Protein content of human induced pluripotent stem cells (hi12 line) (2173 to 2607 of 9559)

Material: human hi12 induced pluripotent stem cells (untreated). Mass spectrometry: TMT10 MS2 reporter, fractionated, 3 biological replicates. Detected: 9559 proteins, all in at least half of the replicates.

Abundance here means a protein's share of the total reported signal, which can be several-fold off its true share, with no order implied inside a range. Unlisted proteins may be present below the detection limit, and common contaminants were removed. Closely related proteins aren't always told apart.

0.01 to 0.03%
Gene	Accession	Description
A0A1W2PRB8	A0A1W2PRB8	Cofactor required for Sp1 transcriptional activation subunit 6
AASDHPPT	Q9NRN7	L-aminoadipate-semialdehyde dehydrogenase-phosphopantetheinyl transferase
ABCB7	O75027	Iron-sulfur clusters transporter ABCB7, mitochondrial
ABCD3	P28288	ATP-binding cassette sub-family D member 3
ABI1	Q8IZP0	Abl interactor 1
ACAD9	Q9H845	Complex I assembly factor ACAD9, mitochondrial
ACOT9	Q9Y305	Acyl-coenzyme A thioesterase 9, mitochondrial
ACY1	Q03154	Aminoacylase-1
ADAM17	P78536	Disintegrin and metalloproteinase domain-containing protein 17
ADGRL2	O95490	Adhesion G protein-coupled receptor L2
ADK	P55263	Adenosine kinase
ADNP2	Q6IQ32	Activity-dependent neuroprotector homeobox protein 2
AGFG1	P52594	Arf-GAP domain and FG repeat-containing protein 1
AGO1	Q9UL18	Protein argonaute-1
AKAP17A	Q02040	A-kinase anchor protein 17A
AKAP8L	Q9ULX6	A-kinase anchor protein 8-like
ANKZF1	Q9H8Y5	tRNA endonuclease ANKZF1
ANXA11	P50995	Annexin A11
AP1M1	Q9BXS5	AP-1 complex subunit mu-1
AP1M2	Q9Y6Q5	AP-1 complex subunit mu-2
ARFGAP3	Q9NP61	ADP-ribosylation factor GTPase-activating protein 3
ARFGEF2	Q9Y6D5	Brefeldin A-inhibited guanine nucleotide-exchange protein 2
ARHGEF10	O15013	Rho guanine nucleotide exchange factor 10
ARMC6	Q6NXE6	Armadillo repeat-containing protein 6
ARMC8	Q8IUR7	Armadillo repeat-containing protein 8
ARMCX2	Q7L311	Armadillo repeat-containing X-linked protein 2
ARMCX4	Q5H9R4	Armadillo repeat-containing X-linked protein 4
ARMT1	Q9H993	Damage-control phosphatase ARMT1
ARPC5	O15511	Actin-related protein 2/3 complex subunit 5
AS3MT	Q9HBK9	Arsenite methyltransferase
ASAP3	Q8TDY4	Arf-GAP with SH3 domain, ANK repeat and PH domain-containing protein 3
ATP11C	Q8NB49	Phospholipid-transporting ATPase IG
ATP1A3	P13637	Sodium/potassium-transporting ATPase subunit alpha-3
B4DLN1	B4DLN1	Mitochondrial dicarboxylate carrier
BAG2	O95816	BAG family molecular chaperone regulator 2
BAG6	P46379	Large proline-rich protein BAG6
BCAM	P50895	Basal cell adhesion molecule
BDH2	Q9BUT1	Dehydrogenase/reductase SDR family member 6
BIN1	O00499	Myc box-dependent-interacting protein 1
BRD2	P25440	Bromodomain-containing protein 2
BROX	Q5VW32	BRO1 domain-containing protein BROX
CAMSAP3	Q9P1Y5	Calmodulin-regulated spectrin-associated protein 3
CAPNS1	P04632	Calpain small subunit 1
CAPZA2	P47755	F-actin-capping protein subunit alpha-2
CASK	O14936	Peripheral plasma membrane protein CASK
CAT	P04040	Catalase
CCDC25	Q86WR0	Coiled-coil domain-containing protein 25
CCDC86	Q9H6F5	Coiled-coil domain-containing protein 86
CDC123	O75794	Translation initiation factor eIF2 assembly protein
CDC16	Q13042	Cell division cycle protein 16 homolog
CDC20	Q12834	Cell division cycle protein 20 homolog
CDC37L1	Q7L3B6	Hsp90 co-chaperone Cdc37-like 1
CDC7	O00311	Cell division cycle 7-related protein kinase
CDH3	P22223	Cadherin-3
CDK5RAP3	Q96JB5	CDK5 regulatory subunit-associated protein 3
CDK9	P50750	Cyclin-dependent kinase 9
CEP131	Q9UPN4	Centrosomal protein of 131 kDa
CHAF1B	Q13112	Chromatin assembly factor 1 subunit B
CHEK2	O96017	Serine/threonine-protein kinase Chk2
CHMP4B	Q9H444	Charged multivesicular body protein 4b
CLPB	Q9H078	Mitochondrial disaggregase
CNOT2	Q9NZN8	CCR4-NOT transcription complex subunit 2
COG4	Q9H9E3	Conserved oligomeric Golgi complex subunit 4
COG7	P83436	Conserved oligomeric Golgi complex subunit 7
COIL	P38432	Coilin
COL18A1	P39060	Collagen alpha-1(XVIII) chain
COPE	O14579	Coatomer subunit epsilon
COPZ1	P61923	Coatomer subunit zeta-1
CORO1A	P31146	Coronin-1A
CRTAP	O75718	Cartilage-associated protein
CSNK1E	P49674	Casein kinase I isoform epsilon
CUX1	P39880	Homeobox protein cut-like 1
CWF19L1	Q69YN2	CWF19-like protein 1
CYB5R3	P00387	NADH-cytochrome b5 reductase 3
CYC1	P08574	Cytochrome c1, heme protein, mitochondrial
CYCS	P99999	Cytochrome c
CYP2S1	Q96SQ9	Cytochrome P450 2S1
CYP51A1	Q16850	Lanosterol 14-alpha demethylase
CYRIB	Q9NUQ9	CYFIP-related Rac1 interactor B
DBT	P11182	Lipoamide acyltransferase component of branched-chain alpha-keto acid dehydrogenase complex, mitochondrial
DCLK1	O15075	Serine/threonine-protein kinase DCLK1
DDB2	Q92466	DNA damage-binding protein 2
DFFA	O00273	DNA fragmentation factor subunit alpha
DHFR	P00374	Dihydrofolate reductase
DHTKD1	Q96HY7	2-oxoadipate dehydrogenase complex component E1
DHX33	Q9H6R0	ATP-dependent RNA helicase DHX33
DLST	P36957	Dihydrolipoyllysine-residue succinyltransferase component of 2-oxoglutarate dehydrogenase complex, mitochondrial
DNAAF10	Q96MX6	Dynein axonemal assembly factor 10
DNAJA3	Q96EY1	DnaJ homolog subfamily A member 3, mitochondrial
DNAJC16	Q9Y2G8	DnaJ homolog subfamily C member 16
DNAJC21	Q5F1R6	DnaJ homolog subfamily C member 21
DNAJC9	Q8WXX5	DnaJ homolog subfamily C member 9
DOCK1	Q14185	Dedicator of cytokinesis protein 1
DPF2	Q92785	Zinc finger protein ubi-d4
DSC2	Q02487	Desmocollin-2
DSN1	Q9H410	Kinetochore-associated protein DSN1 homolog
DUS2	Q9NX74	tRNA-dihydrouridine(20) synthase [NAD(P)+]-like
DYSF	O75923	Dysferlin
ECD	O95905	Protein ecdysoneless homolog
EDC3	Q96F86	Enhancer of mRNA-decapping protein 3
EIF2B2	P49770	Translation initiation factor eIF2B subunit beta
EIF2B4	Q9UI10	Translation initiation factor eIF2B subunit delta
EMC2	Q15006	ER membrane protein complex subunit 2
EMC8	O43402	ER membrane protein complex subunit 8
EMG1	Q92979	Ribosomal RNA small subunit methyltransferase NEP1
ENOPH1	Q9UHY7	Enolase-phosphatase E1
EPB41L3	Q9Y2J2	Band 4.1-like protein 3
ERP44	Q9BS26	Endoplasmic reticulum resident protein 44
EXOC3	O60645	Exocyst complex component 3
FAF2	Q96CS3	FAS-associated factor 2
FAM114A2	Q9NRY5	Protein FAM114A2
FAM118B	Q9BPY3	Protein FAM118B
FAM98B	Q52LJ0	Protein FAM98B
FBLN1	B1AHL2	Fibulin-1
FBXO30	Q8TB52	F-box only protein 30
FGD6	Q6ZV73	FYVE, RhoGEF and PH domain-containing protein 6
FHL2	Q14192	Four and a half LIM domains protein 2
FLAD1	Q8NFF5	FAD synthase
FNDC3A	Q9Y2H6	Fibronectin type-III domain-containing protein 3A
FNDC3B	Q53EP0	Fibronectin type III domain-containing protein 3B
FSTL1	Q12841	Follistatin-related protein 1
GEMIN4	P57678	Gem-associated protein 4
GFUS	Q13630	GDP-L-fucose synthase
GGA3	Q9NZ52	ADP-ribosylation factor-binding protein GGA3
GLS	O94925	Glutaminase kidney isoform, mitochondrial
GNA13	Q14344	Guanine nucleotide-binding protein subunit alpha-13
GNAQ	P50148	Guanine nucleotide-binding protein G(q) subunit alpha
GNL1	P36915	Guanine nucleotide-binding protein-like 1
GOPC	Q9HD26	Golgi-associated PDZ and coiled-coil motif-containing protein
GRHPR	Q9UBQ7	Glyoxylate reductase/hydroxypyruvate reductase
GRPEL1	Q9HAV7	GrpE protein homolog 1, mitochondrial
GSTO1	P78417	Glutathione S-transferase omega-1
GTF2B	Q00403	Transcription initiation factor IIB
GTF2E1	P29083	General transcription factor IIE subunit 1
GTF3C2	Q8WUA4	General transcription factor 3C polypeptide 2
H0YC42	H0YC42	Tumor protein D52
H1-2	P16403	Histone H1.2
HCCS	P53701	Holocytochrome c-type synthase
HEATR3	Q7Z4Q2	HEAT repeat-containing protein 3
HEBP1	Q9NRV9	Heme-binding protein 1
HERC5	Q9UII4	E3 ISG15--protein ligase HERC5
HM13	Q8TCT9	Signal peptide peptidase
HMGCL	P35914	Hydroxymethylglutaryl-CoA lyase, mitochondrial
HNRNPH2	P55795	Heterogeneous nuclear ribonucleoprotein H2
HSD17B12	Q53GQ0	Very-long-chain 3-oxoacyl-CoA reductase
HSDL2	Q6YN16	Hydroxysteroid dehydrogenase-like protein 2
HSPB1	P04792	Heat shock protein beta-1
HSPBP1	Q9NZL4	Hsp70-binding protein 1
HSPE1	P61604	10 kDa heat shock protein, mitochondrial
HTATIP2	Q9BUP3	Protein HTATIP2
IBTK	Q9P2D0	Inhibitor of Bruton tyrosine kinase
IDI1	Q13907	Isopentenyl-diphosphate Delta-isomerase 1
ILVBL	A1L0T0	2-hydroxyacyl-CoA lyase 2
IMPA1	P29218	Inositol monophosphatase 1
INF2	Q27J81	Inverted formin-2
IPO11	Q9UI26	Importin-11
IQGAP3	Q86VI3	Ras GTPase-activating-like protein IQGAP3
KANK1	Q14678	KN motif and ankyrin repeat domain-containing protein 1
KDM5C	P41229	Lysine-specific demethylase 5C
KEAP1	Q14145	Kelch-like ECH-associated protein 1
KIDINS220	Q9ULH0	Kinase D-interacting substrate of 220 kDa
KIF22	Q14807	Kinesin-like protein KIF22
KIF5A	Q12840	Kinesin heavy chain isoform 5A
KRT7	P08729	Keratin, type II cytoskeletal 7
L1RE1	Q9UN81	LINE-1 retrotransposable element ORF1 protein
L2HGDH	Q9H9P8	L-2-hydroxyglutarate dehydrogenase, mitochondrial
LIMS1	P48059	LIM and senescent cell antigen-like-containing domain protein 1
LIN7C	Q9NUP9	Protein lin-7 homolog C
LRRN1	Q6UXK5	Leucine-rich repeat neuronal protein 1
LUC7L2	Q9Y383	Putative RNA-binding protein Luc7-like 2
LYN	P07948	Tyrosine-protein kinase Lyn
MACROH2A1	O75367	Core histone macro-H2A.1
MAGED1	Q9Y5V3	Melanoma-associated antigen D1
MAK16	Q9BXY0	Protein MAK16 homolog
MAP2	P11137	Microtubule-associated protein 2
MAP2K2	P36507	Dual specificity mitogen-activated protein kinase kinase 2
MAP4K3	Q8IVH8	Mitogen-activated protein kinase kinase kinase kinase 3
MAPKAPK2	P49137	MAP kinase-activated protein kinase 2
MASTL	Q96GX5	Serine/threonine-protein kinase greatwall
MAT2B	Q9NZL9	Methionine adenosyltransferase 2 subunit beta
MDK	P21741	Midkine
MED16	Q9Y2X0	Mediator of RNA polymerase II transcription subunit 16
MED24	O75448	Mediator of RNA polymerase II transcription subunit 24
MESD	Q14696	LRP chaperone MESD
METTL16	Q86W50	RNA N(6)-adenosine-methyltransferase METTL16
MID1	O15344	E3 ubiquitin-protein ligase Midline-1
MIS18A	Q9NYP9	Protein Mis18-alpha
MIX23	Q4VC31	Protein MIX23
MKLN1	Q9UL63	Muskelin
MMP14	P50281	Matrix metalloproteinase-14
MON2	Q7Z3U7	Protein MON2 homolog
MORC3	Q14149	MORC family CW-type zinc finger protein 3
MRPL15	Q9P015	Large ribosomal subunit protein uL15m
MRPL19	P49406	Large ribosomal subunit protein bL19m
MRPL3	P09001	Large ribosomal subunit protein uL3m
MRPL37	Q9BZE1	Large ribosomal subunit protein mL37
MRPL44	Q9H9J2	Large ribosomal subunit protein mL44
MRPL45	Q9BRJ2	Large ribosomal subunit protein mL45
MRPS35	P82673	Small ribosomal subunit protein mS35
MRPS5	P82675	Small ribosomal subunit protein uS5m
MTCH1	Q9NZJ7	Mitochondrial carrier homolog 1
MTHFD2	P13995	Bifunctional methylenetetrahydrofolate dehydrogenase/cyclohydrolase, mitochondrial
MTPAP	Q9NVV4	Poly(A) RNA polymerase, mitochondrial
MYO1D	O94832	Unconventional myosin-Id
NAA50	Q9GZZ1	N-alpha-acetyltransferase 50
NAP1L4	Q99733	Nucleosome assembly protein 1-like 4
NCDN	Q9UBB6	Neurochondrin
NCK1	P16333	SH2/SH3 adapter protein NCK1
NCOA5	Q9HCD5	Nuclear receptor coactivator 5
NCOR1	O75376	Nuclear receptor corepressor 1
NDC1	Q9BTX1	Nucleoporin NDC1
NDUFA9	Q16795	NADH dehydrogenase [ubiquinone] 1 alpha subcomplex subunit 9, mitochondrial
NDUFAF2	Q8N183	NADH dehydrogenase [ubiquinone] 1 alpha subcomplex assembly factor 2
NDUFAF7	Q7L592	Protein arginine methyltransferase NDUFAF7, mitochondrial
NDUFS2	O75306	NADH dehydrogenase [ubiquinone] iron-sulfur protein 2, mitochondrial
NDUFS3	O75489	NADH dehydrogenase [ubiquinone] iron-sulfur protein 3, mitochondrial
NDUFV2	P19404	NADH dehydrogenase [ubiquinone] flavoprotein 2, mitochondrial
NEDD8-MDP1	E9PL57	Magnesium-dependent phosphatase 1
NELFB	Q8WX92	Negative elongation factor B
NELFE	P18615	Negative elongation factor E
NFS1	Q9Y697	Cysteine desulfurase
NFX1	Q12986	Transcriptional repressor NF-X1
NHLRC2	Q8NBF2	NHL repeat-containing protein 2
NKTR	P30414	NK-tumor recognition protein
NOA1	Q8NC60	Nitric oxide-associated protein 1
NOB1	Q9ULX3	RNA-binding protein NOB1
NOL7	Q9UMY1	U3 small nucleolar RNA-associated protein NOL7
NOL8	Q76FK4	Nucleolar protein 8
NOM1	Q5C9Z4	Nucleolar MIF4G domain-containing protein 1
NOTCH3	Q9UM47	Neurogenic locus notch homolog protein 3
NPC2	P61916	NPC intracellular cholesterol transporter 2
NQO1	P15559	NAD(P)H dehydrogenase [quinone] 1
NT5C2	P49902	Cytosolic purine 5'-nucleotidase
NUDT11	Q96G61	Diphosphoinositol polyphosphate phosphohydrolase 3-beta
NUDT12	Q9BQG2	NAD-capped RNA hydrolase NUDT12
NUP58	Q9BVL2	Nucleoporin p58/p45
NUP85	Q9BW27	Nuclear pore complex protein Nup85
NVL	O15381	Nuclear valosin-containing protein-like
OCIAD2	Q56VL3	OCIA domain-containing protein 2
ORC4	O43929	Origin recognition complex subunit 4
OSBPL1A	Q9BXW6	Oxysterol-binding protein-related protein 1
OSGEP	Q9NPF4	tRNA N6-adenosine threonylcarbamoyltransferase
OTUB1	Q96FW1	Ubiquitin thioesterase OTUB1
OTUD4	Q01804	OTU domain-containing protein 4
PACSIN3	Q9UKS6	Protein kinase C and casein kinase substrate in neurons protein 3
PANK4	Q9NVE7	4'-phosphopantetheine phosphatase
PAXBP1	Q9Y5B6	PAX3- and PAX7-binding protein 1
PC	P11498	Pyruvate carboxylase, mitochondrial
PCCB	P05166	Propionyl-CoA carboxylase beta chain, mitochondrial
PDCD5	O14737	Programmed cell death protein 5
PDLIM7	Q9NR12	PDZ and LIM domain protein 7
PEPD	P12955	Xaa-Pro dipeptidase
PEX1	O43933	Peroxisomal ATPase PEX1
PFDN1	O60925	Prefoldin subunit 1
PFKFB2	O60825	6-phosphofructo-2-kinase/fructose-2,6-bisphosphatase 2
PHLDB2	Q86SQ0	Pleckstrin homology-like domain family B member 2
PHPT1	Q9NRX4	14 kDa phosphohistidine phosphatase
PI4KA	P42356	Phosphatidylinositol 4-kinase alpha
PIBF1	Q8WXW3	Progesterone-induced-blocking factor 1
PIGT	Q969N2	GPI-anchor transamidase component PIGT
PIK3R4	Q99570	Phosphoinositide 3-kinase regulatory subunit 4
PIR	O00625	Pirin
PITPNA	Q00169	Phosphatidylinositol transfer protein alpha isoform
PKN2	Q16513	Serine/threonine-protein kinase N2
PLCH1	Q4KWH8	1-phosphatidylinositol 4,5-bisphosphate phosphodiesterase eta-1
PLOD3	O60568	Multifunctional procollagen lysine hydroxylase and glycosyltransferase LH3
PLXNA1	Q9UIW2	Plexin-A1
POGLUT2	Q6UW63	Protein O-glucosyltransferase 2
POLA2	Q14181	DNA polymerase alpha subunit B
POLRMT	O00411	DNA-directed RNA polymerase, mitochondrial
PPHLN1	Q8NEY8	Periphilin-1
PPIL4	Q8WUA2	Peptidyl-prolyl cis-trans isomerase-like 4
PPIP5K2	O43314	Inositol hexakisphosphate and diphosphoinositol-pentakisphosphate kinase 2
PPME1	Q9Y570	Protein phosphatase methylesterase 1
PPP1R21	Q6ZMI0	Protein phosphatase 1 regulatory subunit 21
PPP2R1B	P30154	Serine/threonine-protein phosphatase 2A 65 kDa regulatory subunit A beta isoform
PPP6C	O00743	Serine/threonine-protein phosphatase 6 catalytic subunit
PRDX4	Q13162	Peroxiredoxin-4
PRKAR1A	P10644	cAMP-dependent protein kinase type I-alpha regulatory subunit
PRPF38A	Q8NAV1	Pre-mRNA-splicing factor 38A
PRPF38B	Q5VTL8	Pre-mRNA-splicing factor 38B
PRPSAP2	O60256	Phosphoribosyl pyrophosphate synthase-associated protein 2
PSME3IP1	Q9GZU8	PSME3-interacting protein
PSPH	P78330	Phosphoserine phosphatase
PTCD3	Q96EY7	Small ribosomal subunit protein mS39
PTPA	Q15257	Serine/threonine-protein phosphatase 2A activator
PTPN2	P17706	Tyrosine-protein phosphatase non-receptor type 2
PUM2	Q8TB72	Pumilio homolog 2
QRSL1	Q9H0R6	Glutamyl-tRNA(Gln) amidotransferase subunit A, mitochondrial
QSOX2	Q6ZRP7	Sulfhydryl oxidase 2
RAB34	Q9BZG1	Ras-related protein Rab-34
RAB5A	P20339	Ras-related protein Rab-5A
RABGGTA	Q92696	Geranylgeranyl transferase type-2 subunit alpha
RAD21	O60216	Double-strand-break repair protein rad21 homolog
RAP1B/RAP1BL	P61224	Ras-related protein Rap-1b
RASA1	P20936	Ras GTPase-activating protein 1
RASA2	Q15283	Ras GTPase-activating protein 2
RASAL2	Q9UJF2	Ras GTPase-activating protein nGAP
RAVER1	A0A087WZ13	Ribonucleoprotein PTB-binding 1
RBM15B	Q8NDT2	Putative RNA-binding protein 15B
RBM8A	Q9Y5S9	RNA-binding protein 8A
RBP1	P09455	Retinol-binding protein 1
RCN1	Q15293	Reticulocalbin-1
RCN2	Q14257	Reticulocalbin-2
RCOR2	Q8IZ40	REST corepressor 2
RDH11	Q8TC12	Retinol dehydrogenase 11
RECQL5	O94762	ATP-dependent DNA helicase Q5
RFC5	P40937	Replication factor C subunit 5
RHEB	Q15382	GTP-binding protein Rheb
RIOK1	Q9BRS2	Serine/threonine-protein kinase RIO1
RIOK2	Q9BVS4	Serine/threonine-protein kinase RIO2
RIPK1	Q13546	Receptor-interacting serine/threonine-protein kinase 1
RPL22	P35268	Large ribosomal subunit protein eL22
RPL27A	P46776	Large ribosomal subunit protein uL15
RPL37	P61927	Large ribosomal subunit protein eL37
RPL38	P63173	Large ribosomal subunit protein eL38
RPRD1B	Q9NQG5	Regulation of nuclear pre-mRNA domain-containing protein 1B
RPS14	P62263	Small ribosomal subunit protein uS11
RPUSD2	Q8IZ73	Pseudouridylate synthase RPUSD2
RRP36	Q96EU6	Ribosomal RNA processing protein 36 homolog
RRP8	O43159	Ribosomal RNA-processing protein 8
RRP9	O43818	U3 small nucleolar RNA-interacting protein 2
S100A11	P31949	Protein S100-A11
SARS2	Q9NP81	Serine--tRNA ligase, mitochondrial
SCAF4	O95104	SR-related and CTD-associated factor 4
SCYL2	Q6P3W7	SCY1-like protein 2
SDHB	P21912	Succinate dehydrogenase [ubiquinone] iron-sulfur subunit, mitochondrial
SEC23A	Q15436	Protein transport protein Sec23A
SEL1L	Q9UBV2	Protein sel-1 homolog 1
SEPTIN11	Q9NVA2	Septin-11
SERPINB1	P30740	Leukocyte elastase inhibitor
SERPINB6	P35237	Serpin B6
SFSWAP	Q12872	Splicing factor, suppressor of white-apricot homolog
SGTA	O43765	Small glutamine-rich tetratricopeptide repeat-containing protein alpha
SHMT1	P34896	Serine hydroxymethyltransferase, cytosolic
SKA3	Q8IX90	Spindle and kinetochore-associated protein 3
SLC16A1	P53985	Monocarboxylate transporter 1
SLC25A22	Q9H936	Mitochondrial glutamate carrier 1
SLC39A10	Q9ULF5	Zinc transporter ZIP10
SLC4A7	Q9Y6M7	Sodium bicarbonate cotransporter 3
SLIRP	Q9GZT3	SRA stem-loop-interacting RNA-binding protein, mitochondrial
SMAP	O00193	Small acidic protein
SMARCD2	Q92925	SWI/SNF-related matrix-associated actin-dependent regulator of chromatin subfamily D member 2
SMG6	Q86US8	Telomerase-binding protein EST1A
SORBS1	Q9BX66	Sorbin and SH3 domain-containing protein 1
SP1	P08047	Transcription factor Sp1
SPAG7	O75391	Sperm-associated antigen 7
SPAST	Q9UBP0	Spastin
SPTLC1	O15269	Serine palmitoyltransferase 1
SRPK1	Q96SB4	SRSF protein kinase 1
STAG1	Q8WVM7	Cohesin subunit SA-1
STAM	Q92783	Signal transducing adapter molecule 1
STK10	O94804	Serine/threonine-protein kinase 10
STK24	B4DR80	non-specific serine/threonine protein kinase
STRIP1	Q5VSL9	Striatin-interacting protein 1
SUZ12	Q15022	Polycomb protein SUZ12
TASOR2	Q5VWN6	Protein TASOR 2
TAX1BP1	Q86VP1	Tax1-binding protein 1
TBC1D13	Q9NVG8	TBC1 domain family member 13
TBK1	Q9UHD2	Serine/threonine-protein kinase TBK1
TCF3	P15923	Transcription factor E2-alpha
TDP1	Q9NUW8	Tyrosyl-DNA phosphodiesterase 1
TDRD3	Q9H7E2	Tudor domain-containing protein 3
TELO2	Q9Y4R8	Telomere length regulation protein TEL2 homolog
TENT4B	Q8NDF8	Terminal nucleotidyltransferase 4B
TERF1	P54274	Telomeric repeat-binding factor 1
TFB1M	Q8WVM0	Dimethyladenosine transferase 1, mitochondrial
TFG	Q92734	Protein TFG
THBS1	P07996	Thrombospondin-1
THOC3	Q96J01	THO complex subunit 3
TIMM13	Q9Y5L4	Mitochondrial import inner membrane translocase subunit Tim13
TIMM50	Q3ZCQ8	Mitochondrial import inner membrane translocase subunit TIM50
TLK2	Q86UE8	Serine/threonine-protein kinase tousled-like 2
TM9SF4	Q92544	Transmembrane 9 superfamily member 4
TMED9	Q9BVK6	Transmembrane emp24 domain-containing protein 9
TMEM209	Q96SK2	Transmembrane protein 209
TMEM87A	Q8NBN3	Transmembrane protein 87A
TMF1	P82094	TATA element modulatory factor
TMX1	Q9H3N1	Thioredoxin-related transmembrane protein 1
TMX3	Q96JJ7	Protein disulfide-isomerase TMX3
TNIK	Q9UKE5	TRAF2 and NCK-interacting protein kinase
TNS3	Q68CZ2	Tensin-3
TOPBP1	Q92547	DNA topoisomerase 2-binding protein 1
TRA2A	Q13595	Transformer-2 protein homolog alpha
TRAF2	Q12933	TNF receptor-associated factor 2
TRIP6	Q15654	Thyroid receptor-interacting protein 6
TRMT1	Q9NXH9	tRNA (guanine(26)-N(2))-dimethyltransferase
TRMT6	Q9UJA5	tRNA (adenine(58)-N(1))-methyltransferase non-catalytic subunit TRM6
TSC2	P49815	Tuberin
TSG101	Q99816	Tumor susceptibility gene 101 protein
TUT7	Q5VYS8	Terminal uridylyltransferase 7
TXNDC17	Q9BRA2	Thioredoxin domain-containing protein 17
UBA3	Q8TBC4	NEDD8-activating enzyme E1 catalytic subunit
UBE2M	P61081	NEDD8-conjugating enzyme Ubc12
UBE2V2	Q15819	Ubiquitin-conjugating enzyme E2 variant 2
UBE3C	Q15386	Ubiquitin-protein ligase E3C
UBFD1	O14562	Ubiquitin domain-containing protein UBFD1
UBR1	Q8IWV7	E3 ubiquitin-protein ligase UBR1
UCK2	Q9BZX2	Uridine-cytidine kinase 2
UFD1	Q92890	Ubiquitin recognition factor in ER-associated degradation protein 1
UQCRFS1/UQCRFS1P1	P47985	Cytochrome b-c1 complex subunit Rieske, mitochondrial
UROD	P06132	Uroporphyrinogen decarboxylase
USP25	Q9UHP3	Ubiquitin carboxyl-terminal hydrolase 25
USP32	Q8NFA0	Ubiquitin carboxyl-terminal hydrolase 32
USP34	Q70CQ2	Ubiquitin carboxyl-terminal hydrolase 34
VAC14	Q08AM6	Protein VAC14 homolog
VAPB	O95292	Vesicle-associated membrane protein-associated protein B/C
VAT1L	Q9HCJ6	Synaptic vesicle membrane protein VAT-1 homolog-like
VPS18	Q9P253	Vacuolar protein sorting-associated protein 18 homolog
VPS26A	O75436	Vacuolar protein sorting-associated protein 26A
VRTN	Q9H8Y1	Vertnin
VTA1	Q9NP79	Vacuolar protein sorting-associated protein VTA1 homolog
VWA5A	O00534	von Willebrand factor A domain-containing protein 5A
WDCP	Q9H6R7	WD repeat and coiled-coil-containing protein
WDR18	Q9BV38	WD repeat-containing protein 18
WDR46	O15213	WD repeat-containing protein 46
WDR48	Q8TAF3	WD repeat-containing protein 48
WDR5	P61964	WD repeat-containing protein 5
WIZ	O95785	Protein Wiz
WNK2	Q9Y3S1	Serine/threonine-protein kinase WNK2
YAP1	P46937	Transcriptional coactivator YAP1
YES1	P07947	Tyrosine-protein kinase Yes
YKT6	O15498	Synaptobrevin homolog YKT6
ZC2HC1A	Q96GY0	Zinc finger C2HC domain-containing protein 1A
ZC3H4	Q9UPT8	Zinc finger CCCH domain-containing protein 4
ZCCHC3	Q9NUD5	Zinc finger CCHC domain-containing protein 3
ZCCHC8	Q6NZY4	Zinc finger CCHC domain-containing protein 8
ZHX2	Q9Y6X8	Zinc fingers and homeoboxes protein 2
ZMYM1	Q5SVZ6	Zinc finger MYM-type protein 1
ZNF292	O60281	Zinc finger protein 292
ZNF318	Q5VUA4	Zinc finger protein 318
ZNF609	O15014	Zinc finger protein 609
ZNF644	Q9H582	Zinc finger protein 644
ZPR1	O75312	Zinc finger protein ZPR1
ZZEF1	O43149	Zinc finger ZZ-type and EF-hand domain-containing protein 1